Title: TgCrk2-myc kinase complexes pulled down from Toxoplasma gondii ME49 tachyzoites compared with untagged parasites

TgCrk2 is a Cdk-related kinase that acts in G1 of the Toxoplasma cell cycle, the phase in which the parasite decides between continued division and differentiation into slow-growing bradyzoites. The endogenous TgCrk2 gene was fused to a Myc epitope in a type II ME49 strain, which grows relatively slowly and can form bradyzoites. Tachyzoites were grown in human foreskin fibroblasts at pH 7.4 and purified by filtration. TgCrk2 complexes were then isolated from parasite lysates on anti-Myc beads and compared with the same procedure applied to the untagged parental strain.

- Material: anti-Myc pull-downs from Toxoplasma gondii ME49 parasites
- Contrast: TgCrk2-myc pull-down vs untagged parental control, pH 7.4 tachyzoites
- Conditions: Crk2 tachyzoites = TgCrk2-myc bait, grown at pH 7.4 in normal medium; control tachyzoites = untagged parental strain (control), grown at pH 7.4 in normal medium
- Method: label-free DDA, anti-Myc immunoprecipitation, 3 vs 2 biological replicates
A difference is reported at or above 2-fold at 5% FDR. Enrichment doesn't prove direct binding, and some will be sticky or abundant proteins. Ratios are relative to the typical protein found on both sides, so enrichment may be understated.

Of 553 proteins tested, 46 were enriched.

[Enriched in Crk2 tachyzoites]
- TGME49_218220 (Cell-cycle-associated protein kinase CDK, putative)	190×
- TGME49_267580 (Cyclin2 related protein)	53×
- TGME49_219310 (DnaK family protein)	41×
- TGME49_219540 (Alanine--tRNA ligase)	25×
- TGME49_263180 (Myosin D)	24×
- TGME49_230110 (Uncharacterized protein)	16×
- TGME49_249900 (Adenine nucleotide translocator, putative)	14×
- TGME49_233430 (Uncharacterized protein)	13×
- TGME49_295350 (Nucleoside diphosphate kinase)	11×
- SRS29B (SAG-related sequence SRS29B)	9.9×
- SRS20A (SAG-related sequence SRS20A)	9.5×
- SRS29C (SAG-related sequence SRS29C)	9.3×
- TGME49_235970 (Protein-synthesizing GTPase)	8.7×
- SRS34A (SAG-related sequence SRS34A)	7.8×
- TGME49_273460 (Eukaryotic translation initiation factor 3 subunit L)	4.6×
- ROP8 (Rhoptry protein ROP8)	4.6×
- TGME49_273520 (Eukaryotic translation initiation factor 3 subunit E)	3.3×

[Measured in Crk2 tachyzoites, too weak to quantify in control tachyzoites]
- TGME49_269620 (Uncharacterized protein)	3/3 replicates
- SRS52A (SAG-related sequence SRS52A)	3/3 replicates
- TGME49_305330 (Cyclin, N-terminal domain-containing protein)	3/3 replicates
- TGME49_297500 (T-complex protein 1 subunit eta)	3/3 replicates
- TGME49_278990 (Phosphate carrier, putative)	3/3 replicates
- SRS17B (SAG-related sequence SRS17B)	3/3 replicates
- TGME49_226030 (AGC kinase)	3/3 replicates
- TGME49_249180 (Bifunctional dihydrofolate reductase-thymidylate synthase)	3/3 replicates
- GT1 (Facilitative glucose transporter GT1)	3/3 replicates
- TGME49_227780 (Transmembrane protein)	3/3 replicates
- TGME49_202200 (Inositol polyphosphate-related phosphatase domain-containing protein)	3/3 replicates
- TGME49_290040 (Macrophage migration inhibitory factor, putative)	3/3 replicates
- SRS19F (SAG-related sequence SRS19F)	3/3 replicates
- TGME49_283850 (Peptidylprolyl isomerase)	3/3 replicates
- TGME49_310640 (Phosphorylase family protein)	3/3 replicates
- TGME49_223590 (Proteasome endopeptidase complex)	3/3 replicates
- TGME49_251690 (Seryl-tRNA synthetase)	3/3 replicates
- TGME49_279380 (Uncharacterized protein)	3/3 replicates
- TGME49_289680 (Ras-related protein Rab11)	3/3 replicates
- TGME49_300120 (Aminotransferase, class V superfamily protein)	3/3 replicates
- TGME49_229930 (p25-alpha family protein)	3/3 replicates
- TGME49_265450 (Phosphotransferase)	3/3 replicates
- TGME49_290020 (Cyclin dependent kinase binding protein)	3/3 replicates
- TGME49_248810 (Nuclear factor NF7)	3/3 replicates
- SRS54 (SAG-related sequence SRS54)	3/3 replicates
- TGME49_230450 (Glutamine amidotransferase)	3/3 replicates
- TGME49_249780 (Cyclic phosphodiesterase-like protein)	3/3 replicates
- TGME49_233100 (Prohibitin)	3/3 replicates
- TGME49_223140 (tRNA binding domain-containing protein)	3/3 replicates

The bait kinase (TGME49_218220) is by far the most enriched protein, followed by the P-type cyclin TgCycP1 (TGME49_267580), and the second P-type cyclin TgCycP2 (TGME49_305330) was detected only in the tagged pull-downs, which fits the kinase partnering with atypical cyclins. Many other enriched rows are highly abundant parasite proteins, such as SAG-related surface antigens, a DnaK chaperone, a nucleotide translocator and translation factors. These are likely nonspecific binders, so they should not be read as TgCrk2 partners without further evidence.